Sigmar1 (Sigma non-opioid intracellular receptor 1) in Rattus norvegicus

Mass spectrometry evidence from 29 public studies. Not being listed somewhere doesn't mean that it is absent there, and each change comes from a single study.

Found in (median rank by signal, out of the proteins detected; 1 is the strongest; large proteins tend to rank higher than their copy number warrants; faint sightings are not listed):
• liver — rank 1100 of 3300 (8 studies, middle half 750 to 1300)
• glomerulus — rank 1700 of 6200 (1 study)
• bone marrow mesenchymal stromal cells — rank 2200 of 7300 (1 study)
• INS-1 832/13 cells — rank 1500 of 3200 (1 study)
• kidney tubules — rank 2300 of 5900 (1 study)
• spinal cord — rank 2300 of 5700 (4 studies, 1600 to 4100)
• oligodendrocyte precursor cells — rank 2000 of 3400 (1 study)
• INS-1 cells — rank 2400 of 4600 (1 study)
• INS-1E cells — rank 3800 of 10000 (1 study)
• NR8383 cells — rank 3100 of 6000 (1 study)
• atrial cardiomyocytes — rank 2700 of 4400 (1 study)
• trigeminal ganglion — rank 3100 of 4800 (1 study)
• hippocampus — rank 5300 of 8000 (3 studies, 3400 to 6800)

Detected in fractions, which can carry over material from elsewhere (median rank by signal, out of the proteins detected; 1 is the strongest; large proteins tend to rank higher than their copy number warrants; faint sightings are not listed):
• brain, synaptic vesicles — rank 730 of 3200 (1 study)
• liver, microsomes — rank 1400 of 5400 (1 study)
• INS-1E cells, membranes — rank 2400 of 9300 (1 study)

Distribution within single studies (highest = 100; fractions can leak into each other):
• fractions of INS-1E cells: membranes 100, whole 58, nucleus 39

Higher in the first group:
• angiotumoroid (tumor cells plus microvascular fragments) vs microvascular fragment spheroid — angiotumoroids of primary rat breast tumor cells co-cultured with adipose-derived microvascular fragments in low-attachment culture vs spheroids of rat adipose-derived microvascular fragments grown in low-attachment culture — 1.9× (n=4)

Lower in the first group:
• 3 days of differentiation vs undifferentiated myoblasts — membrane-enriched fraction of rat L6 myoblast cell line differentiated into myotubes — 1.5× (n=3)
• 7-day myotubes vs undifferentiated myoblasts — membrane-enriched fraction of rat L6 myoblast cell line differentiated into myotubes — 1.7× (n=3)

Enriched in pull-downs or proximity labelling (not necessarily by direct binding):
• UV crosslinking vs no UV, after pacSph labelling — streptavidin pull-downs of pacSph-labelled sphingolipid-protein complexes from Sgpl1-knockout rat Ins1E cells — 3.1× (n=4, technical repeats)

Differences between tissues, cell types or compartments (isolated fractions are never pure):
• nucleus vs total lysate — Rattus norvegicus INS-1E cells — 1.6× lower (n=3)
• testis vs liver, both fresh frozen — Rattus norvegicus — quantified only in liver frozen (n=4)